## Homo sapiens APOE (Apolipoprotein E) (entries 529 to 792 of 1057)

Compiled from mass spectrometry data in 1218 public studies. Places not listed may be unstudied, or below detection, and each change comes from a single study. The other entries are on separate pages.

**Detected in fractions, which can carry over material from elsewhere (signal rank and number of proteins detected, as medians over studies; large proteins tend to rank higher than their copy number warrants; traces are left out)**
adipocytes, culture medium; no. 2 of 1600 (1 study)
granulosa cells, culture medium; no. 1 of 85 (1 study)
induced pluripotent stem cells, culture medium; no. 5 of 1600 (1 study)
cerebral organoids, extracellular vesicles; no. 5 of 1300 (1 study)
cerebrospinal fluid, depleted of abundant proteins; no. 4 of 730 (4 studies, 3 to 23)
iPSC-derived cardiomyocytes, culture medium; no. 16 of 1500 (1 study)
blood plasma, HDL; no. 6 of 200 (1 study)
musculoskeletal amyloidoma, Congo red-positive regions; no. 7 of 260 (1 study)
NB-19 cells, culture medium; no. 13 of 750 (1 study)
MIHA cells, extracellular vesicles; no. 21 of 1800 (1 study)
Man-13 embryonic stem cells, culture medium; no. 26 of 2300 (1 study)
Caco-2 cells, culture medium; no. 25 of 2100 (2 studies, 2 to 48)
blood plasma, extracellular vesicles (Mus musculus with Homo sapiens with Plasmodium vivax); no. 9 of 250 (1 study)
JEG-3 cells, extracellular vesicles; no. 23 of 1600 (1 study)
Kelly cells, culture medium; no. 15 of 690 (1 study)
cerebrospinal fluid, extracellular vesicles; no. 17 of 880 (2 studies, 3 to 31)
blood plasma, bead-enriched proteins; no. 9 of 240 (1 study)
Caco-2 cells, extracellular vesicles; no. 24 of 1700 (1 study)
HepG2 cells, culture medium; no. 20 of 1100 (1 study)
aortic valve, extracellular vesicles; no. 20 of 900 (1 study)
HepaRG cells, culture medium; no. 11 of 260 (1 study)
Huh7 cells, culture medium; no. 27 of 1400 (1 study)
skin, amyloid fibril extract; no. 31 of 1900 (1 study)
JEG-3 cells, extracellular vesicles (Homo sapiens with Zika virus); no. 30 of 1600 (1 study)
blood serum, IgA1 immune complex fraction; no. 5 of 45 (1 study)
blood serum, pH 11 aqueous phase fraction; no. 10 of 180 (1 study)
SW480 cells, extracellular vesicles; no. 36 of 2000 (1 study)
ascites, extracellular vesicles; no. 32 of 1600 (2 studies, 21 to 44)
carotid atherosclerotic plaque, extracellular vesicles; no. 28 of 980 (2 studies, 17 to 39)
THP-1 macrophages, culture medium; no. 32 of 1200 (1 study)
brain microvessels, microvessels; no. 41 of 1600 (1 study)
frontal cortex, sarkosyl-insoluble fraction; no. 47 of 2100 (1 study)
blood plasma, extracellular vesicles (Homo sapiens with Leishmania infantum); no. 18 of 300 (1 study)
blood serum, extracellular vesicles; no. 25 of 580 (2 studies)
kidney organoids, extracellular matrix; no. 67 of 3500 (1 study)
cingulate gyrus, sarkosyl-insoluble fraction; no. 39 of 1100 (1 study)
blood serum, pH 11 detergent phase fraction; no. 15 of 160 (1 study)
primary hepatocytes, culture medium; no. 36 of 870 (1 study)
HUVEC, extracellular matrix deposit; no. 52 of 1700 (1 study)
blood plasma, extracellular vesicles; no. 37 of 730 (18 studies, middle half 18 to 110)
PANC-1 cells, extracellular vesicles; no. 69 of 2500 (1 study)
aortic valve, core matrisome extract; no. 39 of 740 (1 study)
blood serum, extracellular vesicles (Homo sapiens with Mycobacterium tuberculosis); no. 29 of 390 (1 study)
HCC4018 cells, culture medium; no. 57 of 1500 (1 study)
hemodialysis filter membrane eluate, eluate; no. 49 of 1000 (1 study)
amniotic fluid, extracellular vesicles; no. 93 of 3400 (3 studies, 72 to 170)
vitreous humor, depleted of abundant proteins; no. 24 of 210 (1 study)
blood plasma, depleted of abundant proteins; no. 38 of 480 (40 studies, middle half 30 to 47)
blood plasma, extracellular vesicles (Homo sapiens with Mycobacterium tuberculosis); no. 21 of 140 (1 study)
blood serum, depleted of abundant proteins; no. 38 of 430 (20 studies, middle half 32 to 55)
blood serum, polymeric IgA1 fraction; no. 11 of 36 (1 study)
vascular smooth muscle cells, extracellular vesicles; no. 120 of 3900 (1 study)
HIPEC cells, extracellular vesicles; no. 91 of 2200 (1 study)
PANC-1 cells, culture medium; no. 77 of 1600 (1 study)
virions (Zaire ebolavirus with Homo sapiens); no. 110 of 3300 (1 study)
hippocampus, RIPA buffer extract; no. 130 of 4200 (1 study)
retina, RIPA buffer extract; no. 130 of 4600 (1 study)
brain microvascular endothelial cells, extracellular vesicles; no. 94 of 2200 (2 studies, 77 to 110)
kidney tubulointerstitium, extracellular matrix-enriched fraction; no. 80 of 1500 (1 study)
glomerulus, extracellular matrix-enriched fraction; no. 68 of 1100 (1 study)
retina, extracellular vesicles; no. 75 of 1300 (1 study)
ascites, depleted of abundant proteins; no. 43 of 420 (1 study)
ascites, soluble fraction; no. 43 of 380 (1 study)
Expi293F cells, extracellular vesicles; no. 120 of 2900 (1 study)
cord blood plasma, depleted of abundant proteins; no. 27 of 140 (1 study)
ASC52telo cells, extracellular vesicles; no. 140 of 3700 (1 study)
atherosclerotic plaque, culture medium; no. 51 of 470 (1 study)
keratinocytes, culture medium; no. 89 of 1400 (2 studies, 21 to 160)
adipocytes, mitochondria; no. 110 of 2000 (1 study)
blood plasma, depleted of abundant proteins (Homo sapiens with Salmonella enterica); no. 45 of 350 (1 study)
glomerulus, cellular fraction; no. 120 of 2300 (1 study)
blood serum, pH 7 aqueous phase fraction; no. 33 of 170 (1 study)
UM-UC-3 cells, extracellular matrix; no. 65 of 650 (1 study)
liver, microsomes; no. 160 of 3800 (1 study)
MEG-01 cells, secretome; no. 130 of 2300 (1 study)
kidney machine perfusate, depleted of abundant proteins; no. 66 of 600 (1 study)
breast, extracellular matrix; no. 64 of 540 (1 study)
HIPEC cells, extracellular vesicles (Homo sapiens with Human betaherpesvirus 5); no. 130 of 2300 (1 study)
MRC-5 cells, extracellular vesicles; no. 84 of 860 (2 studies, 26 to 140)
breast adipose tissue, extracellular vesicles; no. 140 of 2300 (1 study)
platelets, secretome; no. 130 of 1900 (1 study)
aorta, heparin cation exchange peak; no. 130 of 1900 (1 study)
wound fluid, peptide fraction (<30 kDa filtrate); no. 90 of 840 (1 study)
H522 cells, culture medium; no. 120 of 1300 (1 study)
IGR37 cells, insoluble secretome fraction; no. 71 of 420 (1 study)
blood plasma, perchloric acid-soluble fraction; no. 90 of 660 (1 study)
aorta, anion exchange late peak; no. 120 of 1200 (1 study)
circulating angiogenic cells, culture medium; no. 120 of 1100 (1 study)
synovial fluid, depleted of abundant proteins; no. 69 of 350 (1 study)
palmar fascia, decellularized extracellular matrix; no. 77 of 430 (1 study)
liver, low-speed pellet; no. 230 of 3600 (1 study)
kidney tubulointerstitium, cellular fraction; no. 180 of 2000 (1 study)
blood, depleted of abundant proteins; no. 100 of 710 (1 study)
cerebral cortex, microvessels; no. 310 of 6100 (1 study)
THP-1 macrophages, lipid droplets; no. 160 of 1600 (1 study)
pericardial fluid, depleted of abundant proteins; no. 81 of 380 (1 study)
aqueous humor, depleted of abundant proteins; no. 97 of 530 (1 study)
induced pluripotent stem cells, mitochondria-enriched membranes; no. 240 of 3300 (1 study)
aorta, anion exchange early peak; no. 150 of 1200 (1 study)
HEK293T cells, lysosomes; no. 220 of 2600 (1 study)
leukocyte- and platelet-rich fibrin, culture medium; no. 130 of 900 (1 study)
lung, extracellular vesicles; no. 180 of 1800 (1 study)
appendix, lysosome-enriched fraction; no. 200 of 2100 (1 study)
SW480 cells, culture medium; no. 270 of 3700 (2 studies, 84 to 450)
lung scaffold, decellularized extracellular matrix; no. 100 of 480 (1 study)
HT-29 cells, extracellular vesicles; no. 220 of 2300 (1 study)
aorta, whole extract; no. 160 of 1200 (1 study)
16HBE14o- cells, extracellular vesicles; no. 130 of 830 (1 study)
iPSC-derived cardiac fibroblast matrix, decellularized extracellular matrix; no. 360 of 5700 (1 study)
lung, extracellular matrix; no. 84 of 320 (1 study)
retina, lysis buffer extract; no. 320 of 4400 (1 study)
1411H cells, culture medium; no. 150 of 990 (1 study)
bronchoalveolar lavage fluid, depleted of abundant proteins; no. 170 of 1200 (2 studies, 150 to 200)
cerebral cortex, sarkosyl-insoluble fraction; no. 220 of 1800 (1 study)
salivary pellicle, 3-min pellicle; no. 95 of 350 (1 study)
J82 cells, extracellular matrix; no. 100 of 430 (1 study)
skin, cellular extract; no. 200 of 1500 (1 study)
OVCAR-8 cells, cell surface; no. 190 of 1300 (1 study)
HEK293T cells, extracellular vesicles; no. 250 of 2100 (3 studies, 250 to 710)
COLO 205 cells, extracellular vesicles; no. 250 of 2100 (1 study)
adipose-derived stem cells, culture medium; no. 150 of 700 (1 study)
T24 cells, extracellular matrix; no. 170 of 880 (1 study)
Caco-2 cells, membranes; no. 300 of 2600 (1 study)
metastatic melanoma tissue, extracellular vesicles; no. 460 of 6000 (1 study)
white matter, extracellular vesicles; no. 350 of 3500 (1 study)
lung, insoluble fraction; no. 220 of 1400 (1 study)
urine, extracellular vesicles; no. 190 of 960 (11 studies, middle half 110 to 220)
lung cancer cell lines, culture medium; no. 410 of 4100 (1 study)
MCF7 cells, extracellular vesicles; no. 220 of 1200 (2 studies, 92 to 350)
hippocampus, lysis buffer extract; no. 430 of 4300 (1 study)
HEK293 cells, culture medium; no. 280 of 1900 (2 studies, 280 to 290)
bone marrow, extracellular vesicles; no. 200 of 950 (1 study)
K562 cells, mitochondria soluble fraction; no. 320 of 2200 (1 study)
DOK cells, migrasomes; no. 330 of 2300 (1 study)
N/TERT keratinocytes, culture medium; no. 200 of 740 (1 study)
myotubes, culture medium; no. 360 of 2500 (1 study)
iPSC-derived astrocytes, culture medium; no. 410 of 3100 (1 study)
COLO 205 cells, culture medium; no. 350 of 2200 (1 study)
HEK293T cells, culture medium; no. 290 of 1600 (1 study)
3D bone model, culture medium; no. 350 of 2300 (1 study)
Brodmann area 39 cortex, sarkosyl-insoluble fraction; no. 260 of 1200 (1 study)
N/TERT keratinocytes, cell surface; no. 400 of 2800 (1 study)
placenta, extracellular matrix; no. 250 of 1100 (1 study)
MM.1S cells, cell surface; no. 430 of 2900 (1 study)
breast fibroblasts, extracellular vesicles; no. 280 of 1100 (1 study)
endometrial tumor, extracellular vesicles; no. 260 of 900 (1 study)
iPSC-derived cortical neurons, insoluble fraction; no. 490 of 3200 (1 study)
liver, RIPA-soluble fraction; no. 410 of 2200 (1 study)
MHCC97L cells, extracellular vesicles; no. 330 of 1500 (1 study)
HBEC34-KT cells, culture medium; no. 320 of 1400 (1 study)
frontal cortex, high-speed pellet; no. 290 of 1100 (1 study)
NCI-H358 cells in decellularized lung scaffold, extracellular matrix extract (Homo sapiens with Rattus norvegicus); no. 480 of 3000 (1 study)
pancreatic cancer cell lines, culture medium; no. 390 of 1800 (1 study)
H1975 cells, culture medium; no. 320 of 1200 (1 study)
lung, soluble fraction; no. 450 of 2300 (1 study)
cerebral cortex, synaptoneurosomes; no. 690 of 5400 (1 study)
U2OS cells, nucleus; no. 530 of 3100 (1 study)
AMO-1 cells, cell surface; no. 560 of 3400 (1 study)
kidney organoids, cellular fraction; no. 670 of 4100 (1 study)
16HBE14o- cells, microvesicles; no. 650 of 3800 (1 study)
retinal pigment epithelium, mitochondria-enriched fraction; no. 690 of 4100 (1 study)
MDA-MB-231 cells, culture medium; no. 540 of 2500 (2 studies)
MHCCLM3 cells, extracellular vesicles; no. 430 of 1500 (1 study)
substantia nigra, neuromelanin granules; no. 470 of 1800 (1 study)
spinal cord, synaptoneurosomes; no. 900 of 5500 (1 study)
nasal epithelial cells, mucus; no. 780 of 4000 (1 study)
K562 cells, mitochondria; no. 710 of 3100 (1 study)
K562 cells, mitochondria insoluble fraction; no. 670 of 2700 (1 study)
bronchial epithelial cells, mucus; no. 830 of 4000 (1 study)
angular gyrus, sarkosyl-insoluble fraction; no. 1200 of 7500 (1 study)
iPSC-derived astrocytes, extracellular vesicles; no. 820 of 3600 (1 study)
cancer-associated fibroblasts, culture medium; no. 650 of 2300 (2 studies, 91 to 1200)
iPSC-derived astrocytes, extracellular vesicles (Homo sapiens with JC polyomavirus); no. 840 of 3600 (1 study)
LS1034 cells, culture medium; no. 1100 of 5700 (1 study)
foreskin fibroblasts, cytoplasm; no. 1200 of 5900 (1 study)
rhabdomyosarcoma cells, membranes; no. 1100 of 4500 (1 study)
neuroblastoma xenograft, plasma membrane; no. 1100 of 4500 (1 study)

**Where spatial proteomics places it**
endoplasmic reticulum (UniProt gives secreted and extracellular space); MRC-5 cells, HFFF2 cells, fibroblasts, THP-1 cells

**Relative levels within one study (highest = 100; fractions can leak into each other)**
liver cancer cell lines 100, soft tissue cancer cell lines 58, skin cancer cell lines 57, haematopoietic and lymphoid cancer cell lines 42, down to pleura cancer cell lines 14
BT-549 cells 100, HCC1187 cells 40, HCC1569 cells 38, HCC1954 cells 28, down to LCC2 cells 20
T47D cells 100, CAL-51 cells 65, HCC38 cells 54, MDA-MB-157 cells 50, down to SUM149PT cells 34
HCC1599 cells 100, HCC1937 cells 37, BT-549 cells 35, MDA-MB-231 cells 28, down to SUM185PE cells 25
hepatocytes 100, Kupffer cells 29, hepatic stellate cells 9, liver sinusoidal endothelial cells 1
induced pluripotent stem cells 100, embryoid bodies 53, foreskin fibroblasts 17
induced pluripotent stem cells 100, HT-29 cells 9, RKO cells 7
embryonic stem cells 100, embryoid bodies 78, foreskin fibroblasts 57
embryoid bodies 100, embryonic stem cells 71, foreskin fibroblasts 39
SET-2 cells 100, UT-7 cells 38, HL-60 cells 38, ML-2 cells 27, down to PL-21 cells 1
SK-MEL-1 cells 100, SK-MEL-3 cells 28, G-361 cells 19, SH-4 cells 15, down to A375 cells 2
COG-LL-317 cells 100, COG-LL-394h cells 93, MOLT-13 cells 81, COG-LL-355h cells 78, down to MOLT-14 cells 16
TT cells 100, KYSE-270 cells 21, COR-L24 cells 20, SU.86.86 cells 19
Caco-2 cells membranes 100
induced pluripotent stem cells 100, iPSC-derived endothelial cells 5, HUVEC 4
CAL-33 cells 100, SK-N-AS cells 88, HEK293T cells 33, Jurkat cells 15
skull 100, vertebra 60, pelvis 34
white adipose tissue 100, stromal vascular fraction 67, adipocytes 42
Hep3B cells 100, Huh7 cells 97, PLC/PRF/5 cells 84, HuH-6 cells 77, down to HLF cells 4
lung cancer cell lines culture medium 100, cancer-associated fibroblasts culture medium 39, colorectal cancer cell lines culture medium 33, pancreatic cancer cell lines culture medium 21
PANC-1 cells 100, AsPC-1 cells 51, MIA PaCa-2 cells 26, SW1990 cells 21, down to HPAC cells 10
Hep3B cells 100, Huh7 cells 97, PLC/PRF/5 cells 84, Huh-6 cells 78, down to HLF cells 4
fractions of blood serum: IgA1 immune complex fraction 100, polymeric IgA1 fraction 42, monomeric IgA1 fraction 14
astrocytes membranes 100, GIN31 cells membranes 85, GIN8 cells membranes 46
CaOV3 cells 100, KURAMOCHI cells 91, OVSAHO cells 59, A2780 cells 58, down to JHOC-5 cells 29
gastric tumor stroma 100, gastric tumor tissue immune cells 49, gastric tumor tissue 38
MOLM-16 cells 100, K562 cells 12, NOMO-1 cells 1
BT-549 cells 100, MDA-MB-231 cells 90, MCF10A cells 4
fractions of MDA-MB-231 cells: large extracellular vesicles 100, small extracellular vesicles 28, motile vesicles 10, blebbisomes 8

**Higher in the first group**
long-term zinc treatment vs untreated — human 22Rv1 prostate cancer cells — 27x (n=3)
PeS-9 (4 µM, 4 h) vs DMSO vehicle — human 22Rv1 prostate cancer cells — 1.7x (n=3)
PeS-9 (4 µM, 48 h) vs DMSO vehicle — human 22Rv1 prostate cancer cells — 3.6x (n=3)
gemcitabine plus JNK-IN-8 vs gemcitabine alone — human A375 melanoma cells — 2.1x (n=3)
bleomycin (60 ug/mL, 72 h) vs DMSO control — human A549 lung adenocarcinoma cells — 1.7x (n=5)
adrenocortical tumour vs normal adrenal tissue — adrenal gland tissue from children — 1.5x (n=32)
myelomeningocele vs healthy fetuses — amniotic fluid supernatant from human fetal pregnancies — 2.9x (n=18)
Alzheimer's disease vs age-matched controls — angular gyrus of human brain, sarkosyl-insoluble fraction — 2.2x (n=44)
osteogenic induction for 14 days vs growth medium (day 0), mock control cells — human ASC/TERT1 adipose-derived mesenchymal stem cells carrying an empty vector — 5.2x (n=3)
osteogenic induction for 14 days vs growth medium (day 0), control shRNA cells — human ASC/TERT1 adipose-derived mesenchymal stem cells carrying a control shRNA vector — 2.3x (n=3)
HIV-1 and SARS-CoV-2 co-infection vs mock — primary human brain astrocytes cultured from healthy cortical tissue — 1.7x (n=3)
EBV infection (2 days) vs uninfected — primary B cells isolated from human peripheral blood and cultured — 1.8x (n=3)
EBV infection (28 days) vs uninfected — primary B cells isolated from human peripheral blood and cultured — 2.3x (n=3)
biliary atresia vs healthy controls — blood plasma of infants — 2.2x (n=9)
adipogenic differentiation (14 days) vs undifferentiated — human bone marrow-derived mesenchymal stromal cells expanded in culture — 3.2x (n=5)
paraquat (100 µM, 24 h) vs untreated — primary human brain microvascular endothelial cells — quantified only in paraquat (n=3)
BT-549 triple-negative breast cancer cells vs non-tumorigenic MCF-10A cells — human BT-549 breast cancer cells vs human MCF-10A breast epithelial cells — 28x (n=9)
hESC-macrophage engraftment vs no macrophages, day 3 — engineered cardiac microtissues from human embryonic stem cell-derived cardiomyocytes and fibroblasts — 1.6x (n=7)
0.1% blood spike-in vs no blood — cerebrospinal fluid from human donors — 2x (n=4)
1% blood spike-in vs no blood — cerebrospinal fluid from human donors — 4.2x (n=4)
3 µM Compound X (18 h) vs DMSO vehicle — primary human intrahepatic cholangiocytes grown in culture — 1.6x (n=3)
differentiated cells vs stem cells — differentiated epithelial cells of human colon organoids grown in vitro vs stem cells of human colon organoids grown in vitro — 1.6x (n=3)
colorectal cancer vs adenoma — colorectal carcinoma tissue vs colorectal adenoma tissue — 1.6x (n=30)
1% O2 vs 20% O2 for 7 days — primary human coronary artery endothelial cells cultured for 7 days — 5.3x (n=5)
covalent PIN1 inhibitor CL41 vs DMSO — cultured human cells — 1.3x (n=2)
conversion into adipocyte-like cells vs non-converted fibroblasts — normal human dermal fibroblasts cultured in vitro — 3.1x (n=6)
14 days of differentiation (PBS) vs undifferentiated — human neural stem cells differentiated in culture for 14 days vs human neural stem cells in culture — 2.4x (n=3)
rosiglitazone vs solvent control — adipocytes differentiated in culture from stromal vascular fraction cells of human subcutaneous adipose tissue — 6.3x (n=7)
normal human serum vs heat-inactivated human serum — purified Chlamydia trachomatis L2 elementary bodies after incubation with human serum — quantified only in normal serum (n=3)
embryoid body differentiation vs undifferentiated stem cells — embryoid bodies differentiated from human HS980 embryonic stem cells vs human HS980 embryonic stem cells — 1.4x (n=3)
orthochromatic stage vs polychromatophilic stage — FACS-sorted erythroid cells from in vitro differentiation of human CD34+ hematopoietic stem and progenitor cells — 2.1x (n=4)
doxycycline-induced EWSR1-FLI1 knockdown vs untreated — human EW-22 Ewing sarcoma cells with doxycycline-inducible EWSR1-FLI1 shRNA — 1.6x (n=3)
doxycycline-induced EWSR1-FLI1 knockdown vs untreated — human EW-7 Ewing sarcoma cells with doxycycline-inducible EWSR1-FLI1 shRNA — 1.7x (n=3)
invasive carcinoma vs FOXJ1-negative epithelium — laser-microdissected epithelial cells from human fallopian tube lesions and high-grade serous carcinoma — 1.8x (n=6)
cerebral amyloid angiopathy vs non-demented controls (Braak 0-3) — frontal cortex tissue homogenates from human donors — 1.9x (n=5)
differentiated glioma cells vs glioma stem-like cells — conditioned medium of patient-derived human glioblastoma cell lines MGG4, MGG6 and MGG8 — 14x (n=3)
5 µM FRB44 vs untreated — patient-derived GNS166 glioma stem cells cultured as adherent neural stem cell cultures — 2.3x (n=4)
5 µM FRB56 vs untreated — patient-derived GNS166 glioma stem cells cultured as adherent neural stem cell cultures — 2.2x (n=4)
dense deposit disease vs C3 glomerulonephritis — laser-microdissected glomeruli from formalin-fixed kidney biopsies of people — 2.6x (n=12)
YRDC knockdown vs control knockdown, both in high threonine medium — human GSC456 glioblastoma stem cells — 2.7x (n=4)
V8 protease (24 h) vs vehicle control — culture medium of human HaCaT keratinocytes — 2.7x (n=5)
NAA30 knockout vs wild type — human HAP1 cells — quantified only in NAA30 KO (n=4)
NAA35 knockout vs wild type — human HAP1 cells — quantified only in NAA35 KO (n=4)
NAA38 knockout vs wild type — human HAP1 cells — quantified only in NAA38 KO (n=4)
chloroquine vs untreated, both DDI2 knockout — human Hap1 cells — 2.2x (n=2)
auxin-induced UPF1 depletion (12 h) vs DMSO — human HCT116 cells with auxin-inducible degron-tagged UPF1 — 1.7x (n=3)
auxin-induced UPF1 depletion (15 h) vs DMSO — human HCT116 cells with auxin-inducible degron-tagged UPF1 — 1.9x (n=5)
auxin-induced UPF1 depletion (18 h) vs DMSO — human HCT116 cells with auxin-inducible degron-tagged UPF1 — 1.9x (n=5)
auxin-induced UPF1 depletion (24 h) vs DMSO — human HCT116 cells with auxin-inducible degron-tagged UPF1 — 1.5x (n=4)
AAV5 triple transfection (72 h) vs mock transfection — human FreeStyle 293-F (HEK293) suspension cells — 1.8x (n=3)
KRAS G12D vs wild-type KRAS expression — human HEK293 Flp-In T-REx cells with tetracycline-induced KRAS-APEX2 fusion — 1.9x (n=3)
KRAS G13D vs wild-type KRAS expression — human HEK293 Flp-In T-REx cells with tetracycline-induced KRAS-APEX2 fusion — 1.7x (n=3)
AOX expression in COX6B1 knockout vs COX6B1 knockout — human HEK293 cells — 2.1x (n=3)
ATP5F1B knockout vs wild type — human HEK293 cells — 2.4x (n=3)
hypoxia (1% O2, 1 week) vs normoxia (21% O2) — human HEK293 wild-type cells — 2.5x (n=3)
chronic heat stress 39 °C for 4 days vs 37 °C, wild type — human HEK293T cells — 1.9x (n=3)
chronic heat stress 39 °C for 1 day vs 37 °C, Hsp90α knockout — human HEK293T cells — 2.8x (n=3)